Metoclopramide

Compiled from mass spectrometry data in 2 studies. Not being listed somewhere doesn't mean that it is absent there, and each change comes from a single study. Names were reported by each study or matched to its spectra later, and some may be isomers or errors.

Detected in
lung (Homo sapiens) [1 study]
clear cell renal cell carcinoma (Homo sapiens) [1 study]
kidney (Homo sapiens) [1 study]